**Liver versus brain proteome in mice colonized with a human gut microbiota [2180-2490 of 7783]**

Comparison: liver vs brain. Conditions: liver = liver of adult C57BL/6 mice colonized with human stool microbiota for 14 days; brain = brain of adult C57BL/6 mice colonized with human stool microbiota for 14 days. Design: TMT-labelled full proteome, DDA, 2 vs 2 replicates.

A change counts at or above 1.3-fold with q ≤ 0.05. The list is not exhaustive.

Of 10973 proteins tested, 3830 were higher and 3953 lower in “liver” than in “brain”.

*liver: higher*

| gene | accession | description | fold change |
| --- | --- | --- | --- |
| Gpr17 | Q6NS65 | Uracil nucleotide/cysteinyl leukotriene receptor | 2.8x |
| Fyb2 | A2A995 | FYN-binding protein 2 | 2.8x |
| Fads2 | Q9Z0R9 | Acyl-CoA 6-desaturase | 2.8x |
| Rpl35 | Q6ZWV7 | Large ribosomal subunit protein uL29 | 2.8x |
| Sugct | Q7TNE1 | Succinyl-CoA:glutarate CoA-transferase | 2.8x |
| As3mt | Q91WU5 | Arsenite methyltransferase | 2.8x |
| Hamp2 | Q80T19 | Hepcidin-2 | 2.8x |
| Rpl10 | Q6ZWV3 | Large ribosomal subunit protein uL16 | 2.8x |
| Col6a2 | Q02788 | Collagen alpha-2(VI) chain | 2.8x |
| St3gal1 | P54751 | CMP-N-acetylneuraminate-beta-galactosamide-alpha-2,3-sialyltransferase 1 | 2.8x |
| Rpl31 | P62900 | Large ribosomal subunit protein eL31 | 2.8x |
| Eif2s3y | Q9Z0N2 | Eukaryotic translation initiation factor 2 subunit 3, Y-linked | 2.8x |
| Cyba | Q61462 | Cytochrome b-245 light chain | 2.8x |
| Rpl3 | P27659 | Large ribosomal subunit protein uL3 | 2.8x |
| Rpl7 | P14148 | Large ribosomal subunit protein uL30 | 2.8x |
| Cp | Q61147 | Ceruloplasmin | 2.8x |
| Cmtm6 | Q9CZ69 | CKLF-like MARVEL transmembrane domain-containing protein 6 | 2.8x |
| Hykk | Q5U5V2 | Hydroxylysine kinase | 2.8x |
| Ddrgk1 | Q80WW9 | DDRGK domain-containing protein 1 | 2.8x |
| Eef1a1 | P10126 | Elongation factor 1-alpha 1 | 2.8x |
| Rps6 | P62754 | Small ribosomal subunit protein eS6 | 2.8x |
| Tjap1 | Q9DCD5 | Tight junction-associated protein 1 | 2.8x |
| Itga8 | A2ARA8 | Integrin alpha-8 | 2.8x |
| Magix | Q4KL35 | PDZ domain-containing protein MAGIX | 2.8x |
| Spcs2 | Q9CYN2 | Signal peptidase complex subunit 2 | 2.8x |
| Pex6 | Q99LC9 | Peroxisomal ATPase PEX6 | 2.8x |
| Sntb1 | Q99L88 | Beta-1-syntrophin | 2.8x |
| Gbp6 | A0A0G2JDV3 | Guanylate-binding protein 6 | 2.8x |
| Tmem82 | Q8R115 | Transmembrane protein 82 | 2.8x |
| Btd | Q8CIF4 | Biotinidase | 2.8x |
| Rpl26 | P61255 | Large ribosomal subunit protein uL24 | 2.8x |
| Ssr3 | Q9DCF9 | Translocon-associated protein subunit gamma | 2.8x |
| Rpl23a | P62751 | Large ribosomal subunit protein uL23 | 2.8x |
| Tmem150a | Q91WN2 | Transmembrane protein 150A | 2.8x |
| Rpl30 | P62889 | Large ribosomal subunit protein eL30 | 2.8x |
| Rps23 | P62267 | Small ribosomal subunit protein uS12 | 2.8x |
| Spr | Q64105 | Sepiapterin reductase | 2.8x |
| Abcd1 | P48410 | ATP-binding cassette sub-family D member 1 | 2.8x |
| Pxk | Q8BX57 | PX domain-containing protein kinase-like protein | 2.8x |
| Rpl18 | P35980 | Large ribosomal subunit protein eL18 | 2.8x |
| Hbb-b2 | P02089 | Hemoglobin subunit beta-2 | 2.8x |
| Eps8l2 | Q99K30 | Epidermal growth factor receptor kinase substrate 8-like protein 2 | 2.8x |
| St6gal1 | Q64685 | Beta-galactoside alpha-2,6-sialyltransferase 1 | 2.8x |
| Txn | P10639 | Thioredoxin | 2.8x |
| Btf3 | Q64152 | Transcription factor BTF3 | 2.7x |
| Amt | Q8CFA2 | Aminomethyltransferase, mitochondrial | 2.7x |
| Mlkl | Q9D2Y4 | Mixed lineage kinase domain-like protein | 2.7x |
| Hsd3b2 | P26149 | 3 beta-hydroxysteroid dehydrogenase/Delta 5-->4-isomerase type 2 | 2.7x |
| Spink1 | P09036 | Serine protease inhibitor Kazal-type 1 | 2.7x |
| Abraxas1 | Q8BPZ8 | BRCA1-A complex subunit Abraxas 1 | 2.7x |
| Fam169b | Q8CHT6 | Protein FAM169B | 2.7x |
| Oplah | Q8K010 | 5-oxoprolinase | 2.7x |
| Col6a3 | E9PWQ3 | Collagen, type VI, alpha 3 | 2.7x |
| Dnajc25 | A2ALW5 | DnaJ homolog subfamily C member 25 | 2.7x |
| Rassf6 | Q80UQ2 | Ras association domain-containing protein 6 | 2.7x |
| Urod | P70697 | Uroporphyrinogen decarboxylase | 2.7x |
| Gclm | O09172 | Glutamate--cysteine ligase regulatory subunit | 2.7x |
| Ugt3a1 | Q3UP75 | UDP-glucuronosyltransferase 3A1 | 2.7x |
| Rps3a | P97351 | Small ribosomal subunit protein eS1 | 2.7x |
| Dgat2 | Q9DCV3 | Diacylglycerol O-acyltransferase 2 | 2.7x |
| Mccc2 | Q3ULD5 | Methylcrotonoyl-CoA carboxylase beta chain, mitochondrial | 2.7x |
| Dnajb11 | Q99KV1 | DnaJ homolog subfamily B member 11 | 2.7x |
| Tmed4 | Q8R1V4 | Transmembrane emp24 domain-containing protein 4 | 2.7x |
| Igkv12-44 | A0A140T8M2 | Immunoglobulin kappa variable 12-44 | 2.7x |
| Tap2 | P36371 | Antigen peptide transporter 2 | 2.7x |
| Mogs | Q80UM7 | Mannosyl-oligosaccharide glucosidase | 2.7x |
| Hibch | Q8QZS1 | 3-hydroxyisobutyryl-CoA hydrolase, mitochondrial | 2.7x |
| Rplp0 | P14869 | Large ribosomal subunit protein uL10 | 2.7x |
| Mif4gd | Q3UBZ5 | MIF4G domain-containing protein | 2.7x |
| Coq10b | Q3THF9 | Coenzyme Q-binding protein COQ10 homolog B, mitochondrial | 2.7x |
| Ada | P03958 | Adenosine deaminase | 2.7x |
| Prrc1 | Q3UPH1 | Protein PRRC1 | 2.7x |
| Chpt1 | Q8C025 | Cholinephosphotransferase 1 | 2.7x |
| Ppt2 | O35448 | Lysosomal thioesterase PPT2 | 2.7x |
| Tbc1d16 | A2ABG4 | TBC1 domain family, member 16 | 2.7x |
| Mgat2 | Q921V5 | Alpha-1,6-mannosyl-glycoprotein 2-beta-N-acetylglucosaminyltransferase | 2.7x |
| Fitm2 | P59266 | Acyl-coenzyme A diphosphatase FITM2 | 2.7x |
| Rps10 | P63325 | Small ribosomal subunit protein eS10 | 2.7x |
| Nudt6 | Q8CH40 | Nucleoside diphosphate-linked moiety X motif 6 | 2.7x |
| Etfrf1 | Q91V16 | Electron transfer flavoprotein regulatory factor 1 | 2.7x |
| Klkb1 | P26262 | Plasma kallikrein | 2.7x |
| Prxl2c | Q9D1A0 | Peroxiredoxin-like 2C | 2.7x |
| Man2b1 | O09159 | Lysosomal alpha-mannosidase | 2.7x |
| Nme6 | O88425 | Nucleoside diphosphate kinase 6 | 2.7x |
| Serpina1a | P07758 | Alpha-1-antitrypsin 1-1 | 2.7x |
| Arnt | P53762 | Aryl hydrocarbon receptor nuclear translocator | 2.7x |
| Flnb | Q80X90 | Filamin-B | 2.7x |
| Cadm3 | Q99N28 | Cell adhesion molecule 3 | 2.7x |
| Igkc | P01837 | Immunoglobulin kappa constant | 2.7x |
| Pmm2 | Q9Z2M7 | Phosphomannomutase 2 | 2.7x |
| Fads6 | Q80UG1 | Fatty acid desaturase 6 | 2.7x |
| Prorsd1 | Q9D820 | Prolyl-tRNA synthetase associated domain-containing protein 1 | 2.7x |
| Paqr7 | Q80ZE4 | Membrane progestin receptor alpha | 2.7x |
| Ldlr | P35951 | Low-density lipoprotein receptor | 2.7x |
| Akap1 | O08715 | A-kinase anchor protein 1, mitochondrial | 2.7x |
| Igkv8-30 | A0A140T8M3 | Immunoglobulin kappa chain variable 8-30 | 2.7x |
| Q99KU6 | Q99KU6 | Bombesin receptor-activated protein C6orf89 homolog | 2.7x |
| Ptch1 | Q61115 | Protein patched homolog 1 | 2.7x |
| Pcyt2 | Q922E4 | Ethanolamine-phosphate cytidylyltransferase | 2.7x |
| Mindy3 | Q9CV28 | Ubiquitin carboxyl-terminal hydrolase MINDY-3 | 2.7x |
| Grn | P28798 | Progranulin | 2.7x |
| Ripk1 | Q60855 | Receptor-interacting serine/threonine-protein kinase 1 | 2.7x |
| Cobll1 | Q3UMF0 | Cordon-bleu protein-like 1 | 2.7x |
| Nostrin | Q6WKZ7 | Nostrin | 2.6x |
| Ufl1 | Q8CCJ3 | E3 UFM1-protein ligase 1 | 2.6x |
| Ece1 | Q4PZA2 | Endothelin-converting enzyme 1 | 2.6x |
| Entpd8 | Q8K0L2 | Ectonucleoside triphosphate diphosphohydrolase 8 | 2.6x |
| Ecm1 | Q61508 | Extracellular matrix protein 1 | 2.6x |
| Srprb | P47758 | Signal recognition particle receptor subunit beta | 2.6x |
| Rpl27 | P61358 | Large ribosomal subunit protein eL27 | 2.6x |
| Arl4a | P61213 | ADP-ribosylation factor-like protein 4A | 2.6x |
| Sgpl1 | Q8R0X7 | Sphingosine-1-phosphate lyase 1 | 2.6x |
| Aldh7a1 | Q9DBF1 | Alpha-aminoadipic semialdehyde dehydrogenase | 2.6x |
| Plb1 | Q3TTY0 | Phospholipase B1, membrane-associated | 2.6x |
| P06344 | P06344 | H-2 class II histocompatibility antigen, A-U beta chain | 2.6x |
| Ighv6-3 | A0A075B5T2 | Immunoglobulin heavy variable 6-3 | 2.6x |
| Parp3 | Q3ULW8 | Protein mono-ADP-ribosyltransferase PARP3 | 2.6x |
| Rrp15 | Q9CYX7 | RRP15-like protein | 2.6x |
| Tradd | Q3U0V2 | Tumor necrosis factor receptor type 1-associated DEATH domain protein | 2.6x |
| Eefsec | Q9JHW4 | Selenocysteine-specific elongation factor | 2.6x |
| Gramd2b | Q6PEM6 | GRAM domain-containing protein 2B | 2.6x |
| Pcca | Q91ZA3 | Propionyl-CoA carboxylase alpha chain, mitochondrial | 2.6x |
| Galk1 | Q9R0N0 | Galactokinase | 2.6x |
| Pde3b | Q61409 | cGMP-inhibited 3',5'-cyclic phosphodiesterase 3B | 2.6x |
| Sumf1 | Q8R0F3 | Formylglycine-generating enzyme | 2.6x |
| Copa | Q8CIE6 | Coatomer subunit alpha | 2.6x |
| Cabin1 | G3X8Q1 | Calcineurin-binding protein 1 | 2.6x |
| Rab20 | P35295 | Ras-related protein Rab-20 | 2.6x |
| Pex1 | Q5BL07 | Peroxisomal ATPase PEX1 | 2.6x |
| Cox16 | Q9CR63 | Cytochrome c oxidase assembly protein COX16 homolog, mitochondrial | 2.6x |
| Fadd | Q61160 | FAS-associated death domain protein | 2.6x |
| Tmem141 | A2AJB2 | Transmembrane protein 141 | 2.6x |
| Igfals | P70389 | Insulin-like growth factor-binding protein complex acid labile subunit | 2.6x |
| Cblc | Q80XL1 | E3 ubiquitin-protein ligase CBL-C | 2.6x |
| Pcdhb14 | Q6PB90 | Protocadherin beta-14 | 2.6x |
| Lum | P51885 | Lumican | 2.6x |
| Xrcc6 | P23475 | X-ray repair cross-complementing protein 6 | 2.6x |
| Cpn2 | Q9DBB9 | Carboxypeptidase N subunit 2 | 2.6x |
| C4bpa | P08607 | C4b-binding protein | 2.6x |
| Cep89 | Q9CZX2 | Centrosomal protein of 89 kDa | 2.6x |
| Samhd1 | Q60710 | Deoxynucleoside triphosphate triphosphohydrolase SAMHD1 | 2.6x |
| Ppan | Q91YU8 | Suppressor of SWI4 1 homolog | 2.6x |
| Hmgcr | Q01237 | 3-hydroxy-3-methylglutaryl-coenzyme A reductase | 2.6x |
| Serpina7 | P61939 | Thyroxine-binding globulin | 2.6x |
| Ikbke | Q9R0T8 | Inhibitor of nuclear factor kappa-B kinase subunit epsilon | 2.6x |
| Irf3 | P70671 | Interferon regulatory factor 3 | 2.6x |
| Taok3 | Q8BYC6 | Serine/threonine-protein kinase TAO3 | 2.6x |
| Rps12 | P63323 | Small ribosomal subunit protein eS12 | 2.6x |
| Pcyt1a | P49586 | Choline-phosphate cytidylyltransferase A | 2.6x |
| Asph | Q8BSY0 | Aspartyl/asparaginyl beta-hydroxylase | 2.6x |
| Irak4 | Q8R4K2 | Interleukin-1 receptor-associated kinase 4 | 2.6x |
| Ccdc86 | Q9JJ89 | Coiled-coil domain-containing protein 86 | 2.6x |
| Kel | Q9EQF2 | Kell blood group glycoprotein homolog | 2.6x |
| Slc22a1 | O08966 | Solute carrier family 22 member 1 | 2.6x |
| Hps4 | Q99KG7 | BLOC-3 complex member HPS4 | 2.6x |
| Rp1l1 | Q8CGM2 | Retinitis pigmentosa 1-like 1 protein | 2.6x |

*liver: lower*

| gene name | accession | description | fold change |
| --- | --- | --- | --- |
| Chaf1a | Q9QWF0 | Chromatin assembly factor 1 subunit A | 3.3x |
| Plch2 | A2AP18 | 1-phosphatidylinositol 4,5-bisphosphate phosphodiesterase eta-2 | 3.3x |
| Git1 | Q68FF6 | ARF GTPase-activating protein GIT1 | 3.3x |
| Akt3 | Q9WUA6 | RAC-gamma serine/threonine-protein kinase | 3.3x |
| Cd99l2 | Q8BIF0 | CD99 antigen-like protein 2 | 3.3x |
| Grk2 | Q99MK8 | Beta-adrenergic receptor kinase 1 | 3.3x |
| Ccdc92 | Q8VDN4 | Coiled-coil domain-containing protein 92 | 3.3x |
| Ppp1r3e | Q8BRJ4 | Protein phosphatase 1 regulatory subunit 3E | 3.3x |
| Ppp1r3g | Q9CW07 | Protein phosphatase 1 regulatory subunit 3G | 3.3x |
| Rgs3 | Q9DC04 | Regulator of G-protein signaling 3 | 3.3x |
| Map7d1 | A2AJI0 | MAP7 domain-containing protein 1 | 3.3x |
| Fsd1 | Q7TPM6 | Fibronectin type III and SPRY domain-containing protein 1 | 3.3x |
| Brinp1 | Q920P3 | BMP/retinoic acid-inducible neural-specific protein 1 | 3.3x |
| Evi2a | P20934 | Protein EVI2A | 3.3x |
| Grk3 | Q3UYH7 | G protein-coupled receptor kinase 3 | 3.3x |
| Fnbp1 | Q80TY0 | Formin-binding protein 1 | 3.3x |
| Trpv2 | Q9WTR1 | Transient receptor potential cation channel subfamily V member 2 | 3.3x |
| Stk32c | Q8QZV4 | Serine/threonine-protein kinase 32C | 3.3x |
| Kctd8 | Q50H33 | BTB/POZ domain-containing protein KCTD8 | 3.3x |
| Arhgap39 | P59281 | Rho GTPase-activating protein 39 | 3.3x |
| Ppp2r5b | Q6PD28 | Serine/threonine-protein phosphatase 2A 56 kDa regulatory subunit beta isoform | 3.3x |
| Stxbp6 | Q8R3T5 | Syntaxin-binding protein 6 | 3.3x |
| Kcnq5 | Q9JK45 | Potassium voltage-gated channel subfamily KQT member 5 | 3.3x |
| Kif3b | Q61771 | Kinesin-like protein KIF3B | 3.3x |
| Vps50 | Q8CI71 | Syndetin | 3.3x |
| Gnai2 | P08752 | Guanine nucleotide-binding protein G(i) subunit alpha-2 | 3.3x |
| Grip1 | Q925T6 | Glutamate receptor-interacting protein 1 | 3.3x |
| Sema7a | Q9QUR8 | Semaphorin-7A | 3.3x |
| Lpcat1 | Q3TFD2 | Lysophosphatidylcholine acyltransferase 1 | 3.3x |
| Epdr1 | Q99M71 | Mammalian ependymin-related protein 1 | 3.3x |
| Ttl | P38585 | Tubulin--tyrosine ligase | 3.3x |
| Rcn2 | Q8BP92 | Reticulocalbin-2 | 3.3x |
| Tmx4 | Q8C0L0 | Thioredoxin-related transmembrane protein 4 | 3.3x |
| Ptprt | Q99M80 | Receptor-type tyrosine-protein phosphatase T | 3.3x |
| Kif3a | P28741 | Kinesin-like protein KIF3A | 3.3x |
| Tesc | Q9JKL5 | Calcineurin B homologous protein 3 | 3.3x |
| Spire1 | Q52KF3 | Protein spire homolog 1 | 3.3x |
| Sorcs2 | Q9EPR5 | VPS10 domain-containing receptor SorCS2 | 3.3x |
| Rtn4 | Q99P72 | Reticulon-4 | 3.3x |
| Cfap418 | Q3UJP5 | Cilia- and flagella-associated protein 418 | 3.3x |
| Rp2 | Q9EPK2 | Protein XRP2 | 3.3x |
| Ccdc88a | Q5SNZ0 | Girdin | 3.3x |
| Porcn | Q9JJJ7 | Protein-serine O-palmitoleoyltransferase porcupine | 3.3x |
| Gdi1 | P50396 | Rab GDP dissociation inhibitor alpha | 3.3x |
| Rragd | Q7TT45 | Ras-related GTP-binding protein D | 3.3x |
| Def8 | Q99J78 | Differentially expressed in FDCP 8 | 3.3x |
| Rgs10 | Q9CQE5 | Regulator of G-protein signaling 10 | 3.3x |
| Cox4i2 | Q91W29 | Cytochrome c oxidase subunit 4 isoform 2, mitochondrial | 3.3x |
| Panx2 | Q6IMP4 | Pannexin-2 | 3.3x |
| Psd | Q5DTT2 | PH and SEC7 domain-containing protein 1 | 3.3x |
| Ubash3b | Q8BGG7 | Ubiquitin-associated and SH3 domain-containing protein B | 3.3x |
| Rasgrf1 | P27671 | Ras-specific guanine nucleotide-releasing factor 1 | 3.3x |
| Pcdhgb1 | Q91XX8 | Protocadherin gamma B1 | 3.3x |
| Akap12 | Q9WTQ5 | A-kinase anchor protein 12 | 3.3x |
| Rabl6 | Q5U3K5 | Rab-like protein 6 | 3.3x |
| Baiap3 | Q80TT2 | BAI1-associated protein 3 | 3.3x |
| Bcat1 | P24288 | Branched-chain-amino-acid aminotransferase, cytosolic | 3.2x |
| Pcdhga7 | Q6DD96 | Protocadherin gamma subfamily A, 7 | 3.2x |
| Rapgefl1 | Q68EF8 | Rap guanine nucleotide exchange factor-like 1 | 3.2x |
| Ctbp1 | O88712 | C-terminal-binding protein 1 | 3.2x |
| Nrsn1 | P97799 | Neurensin-1 | 3.2x |
| Ca8 | P28651 | Carbonic anhydrase-related protein | 3.2x |
| Cntnap4 | Q99P47 | Contactin-associated protein-like 4 | 3.2x |
| Gsk3a | Q2NL51 | Glycogen synthase kinase-3 alpha | 3.2x |
| Atp6ap2 | Q9CYN9 | Renin receptor | 3.2x |
| Rapgef2 | Q8CHG7 | Rap guanine nucleotide exchange factor 2 | 3.2x |
| Ube2d1 | P61080 | Ubiquitin-conjugating enzyme E2 D1 | 3.2x |
| Them6 | Q80ZW2 | Protein THEM6 | 3.2x |
| Sh3kbp1 | Q8R550 | SH3 domain-containing kinase-binding protein 1 | 3.2x |
| Cdk14 | O35495 | Cyclin-dependent kinase 14 | 3.2x |
| Gucy1a2 | F8VQK3 | guanylate cyclase | 3.2x |
| Idh3b | Q91VA7 | Isocitrate dehydrogenase | 3.2x |
| Panx1 | Q9JIP4 | Pannexin-1 | 3.2x |
| Reep1 | Q8BGH4 | Receptor expression-enhancing protein 1 | 3.2x |
| Luzp2 | Q8BGY3 | Leucine zipper protein 2 | 3.2x |
| Gda | Q9R111 | Guanine deaminase | 3.2x |
| Tomm40l | Q9CZR3 | Mitochondrial import receptor subunit TOM40B | 3.2x |
| App | P12023 | Amyloid-beta precursor protein | 3.2x |
| Ppfia3 | P60469 | Liprin-alpha-3 | 3.2x |
| Slc25a53 | A2AF28 | Solute carrier family 25, member 53 | 3.2x |
| Epb41l2 | O70318 | Band 4.1-like protein 2 | 3.2x |
| Cep170 | Q6A065 | Centrosomal protein of 170 kDa | 3.2x |
| Ccdc136 | Q3TVA9 | Coiled-coil domain-containing protein 136 | 3.2x |
| Ephb6 | O08644 | Ephrin type-B receptor 6 | 3.2x |
| Cdk5 | P49615 | Cyclin-dependent kinase 5 | 3.2x |
| Neto2 | Q8BNJ6 | Neuropilin and tolloid-like protein 2 | 3.2x |
| Cdh6 | P97326 | Cadherin-6 | 3.2x |
| Fam171a2 | A2A699 | Protein FAM171A2 | 3.2x |
| Acap3 | Q6NXL5 | Arf-GAP with coiled-coil, ANK repeat and PH domain-containing protein | 3.2x |
| Map3k12 | Q60700 | Mitogen-activated protein kinase kinase kinase 12 | 3.2x |
| Kcnh1 | Q60603 | Voltage-gated delayed rectifier potassium channel KCNH1 | 3.2x |
| Grm8 | P47743 | Metabotropic glutamate receptor 8 | 3.2x |
| Micu1 | Q8VCX5 | Calcium uptake protein 1, mitochondrial | 3.2x |
| Dusp19 | Q8K4T5 | Dual specificity protein phosphatase 19 | 3.2x |
| Mdga2 | P60755 | MAM domain-containing glycosylphosphatidylinositol anchor protein 2 | 3.2x |
| Dok6 | Q2MHE5 | Docking protein 6 | 3.2x |
| Lrrc4c | Q8C031 | Leucine-rich repeat-containing protein 4C | 3.2x |
| Srpk2 | O54781 | SRSF protein kinase 2 | 3.2x |
| Plpp4 | Q0VBU9 | Phospholipid phosphatase 4 | 3.2x |
| Lgalsl | Q8VED9 | Galectin-related protein | 3.2x |
| Arpp21 | Q9DCB4 | cAMP-regulated phosphoprotein 21 | 3.2x |
| Sez6l2 | Q4V9Z5 | Seizure 6-like protein 2 | 3.2x |
| Map2k1 | P31938 | Dual specificity mitogen-activated protein kinase kinase 1 | 3.2x |
| Avil | O88398 | Advillin | 3.2x |
| Lrrtm3 | Q8BZ81 | Leucine-rich repeat transmembrane neuronal protein 3 | 3.2x |
| Rin1 | Q921Q7 | Ras and Rab interactor 1 | 3.2x |
| Ica1 | P97411 | Islet cell autoantigen 1 | 3.2x |
| Grb10 | Q60760 | Growth factor receptor-bound protein 10 | 3.2x |
| Rasgrf2 | P70392 | Ras-specific guanine nucleotide-releasing factor 2 | 3.2x |
| Dock10 | Q8BZN6 | Dedicator of cytokinesis protein 10 | 3.2x |
| Endod1 | Q8C522 | Endonuclease domain-containing 1 protein | 3.2x |
| Kcna1 | P16388 | Potassium voltage-gated channel subfamily A member 1 | 3.2x |
| Reep5 | Q60870 | Receptor expression-enhancing protein 5 | 3.2x |
| Ptprs | B0V2N1 | Receptor-type tyrosine-protein phosphatase S | 3.2x |
| Ric3 | Q8BPM6 | Protein RIC-3 | 3.2x |
| Kif3c | O35066 | Kinesin-like protein KIF3C | 3.2x |
| Cpm | Q80V42 | Carboxypeptidase M | 3.2x |
| Kcnc4 | Q8R1C0 | Voltage-gated potassium channel KCNC4 | 3.2x |
| Wdr37 | Q8CBE3 | WD repeat-containing protein 37 | 3.2x |
| Celf2 | Q9Z0H4 | CUGBP Elav-like family member 2 | 3.2x |
| Enah | Q03173 | Protein enabled homolog | 3.2x |
| Cabp1 | Q9JLK7 | Calcium-binding protein 1 | 3.2x |
| Plekhd1 | B2RPU2 | Pleckstrin homology domain-containing family D member 1 | 3.2x |
| Cacna1g | Q5SUF7 | Voltage-dependent T-type calcium channel subunit alpha | 3.2x |
| Ngef | Q8CHT1 | Ephexin-1 | 3.2x |
| Tsc22d1 | P62500 | TSC22 domain family protein 1 | 3.2x |
| Kcnab3 | P97382 | Voltage-gated potassium channel subunit beta-3 | 3.2x |
| Brinp2 | Q6DFY8 | BMP/retinoic acid-inducible neural-specific protein 2 | 3.2x |
| Nt5dc3 | Q3UHB1 | 5'-nucleotidase domain-containing protein 3 | 3.2x |
| Nudcd3 | Q8R1N4 | NudC domain-containing protein 3 | 3.1x |
| Carmil3 | Q3UFQ8 | Capping protein, Arp2/3 and myosin-I linker protein 3 | 3.1x |
| Slc17a8 | Q8BFU8 | Vesicular glutamate transporter 3 | 3.1x |
| Dtna | Q9D2N4 | Dystrobrevin alpha | 3.1x |
| Cntn3 | Q07409 | Contactin-3 | 3.1x |
| Snph | Q80U23 | Syntaphilin | 3.1x |
| Serpine2 | Q07235 | Glia-derived nexin | 3.1x |
| Phactr1 | Q2M3X8 | Phosphatase and actin regulator 1 | 3.1x |
| Gdpd5 | Q640M6 | Glycerophosphodiester phosphodiesterase domain-containing protein 5 | 3.1x |
| Ldhc | P00342 | L-lactate dehydrogenase C chain | 3.1x |
| Rnf167 | Q91XF4 | E3 ubiquitin-protein ligase RNF167 | 3.1x |
| Prex2 | Q3LAC4 | Phosphatidylinositol 3,4,5-trisphosphate-dependent Rac exchanger 2 protein | 3.1x |
| Prkaca | P05132 | cAMP-dependent protein kinase catalytic subunit alpha | 3.1x |
| Akap6 | E9Q9K8 | A kinase (PRKA) anchor protein 6 | 3.1x |
| Cst3 | P21460 | Cystatin-C | 3.1x |
| Pde7b | Q9QXQ1 | 3',5'-cyclic-AMP phosphodiesterase 7B | 3.1x |
| Slc20a1 | Q61609 | Sodium-dependent phosphate transporter 1 | 3.1x |
| Fam107a | Q78TU8 | Actin-associated protein FAM107A | 3.1x |
| Tbc1d24 | Q3UUG6 | TBC1 domain family member 24 | 3.1x |
| Lrrtm4 | Q80XG9 | Leucine-rich repeat transmembrane neuronal protein 4 | 3.1x |
| Arhgef4 | Q7TNR9 | Rho guanine nucleotide exchange factor 4 | 3.1x |
| Cyb5r1 | Q9DB73 | NADH-cytochrome b5 reductase 1 | 3.1x |
| Tbr1 | Q64336 | T-box brain protein 1 | 3.1x |
| Clstn1 | Q9EPL2 | Calsyntenin-1 | 3.1x |
| Necab1 | Q8BG18 | N-terminal EF-hand calcium-binding protein 1 | 3.1x |
| Dgkh | D3YXJ0 | Diacylglycerol kinase eta | 3.1x |